== PGD3 ==

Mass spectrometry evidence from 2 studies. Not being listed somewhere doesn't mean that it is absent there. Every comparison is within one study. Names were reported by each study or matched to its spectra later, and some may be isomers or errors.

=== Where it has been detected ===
- blood plasma (Homo sapiens)  1 study
- colon (Rattus norvegicus)  1 study

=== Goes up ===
- low-dose TP-252 vs control diet [blood plasma of male F344 Pirc rats]: quantified only in LD TP-252 (n=7)
- high-dose TP-252 vs control diet [blood plasma of male F344 Pirc rats]: quantified only in HD TP-252 (n=7)
- high-dose TP-252 plus naproxen vs control diet [blood plasma of male F344 Pirc rats]: quantified only in HD TP-252 + naproxen (n=7)
- EPA-FFA vs control diet [tumor-adjacent normal colon of male F344 Pirc rats]: 2.1x (n=7)
- low-dose TP-252 vs control diet [tumor-adjacent normal colon of male F344 Pirc rats]: 3.4x (n=7)
- high-dose TP-252 vs control diet [tumor-adjacent normal colon of male F344 Pirc rats]: 4.5x (n=7)
- high-dose TP-252 plus naproxen vs control diet [tumor-adjacent normal colon of male F344 Pirc rats]: 1.8x (n=7)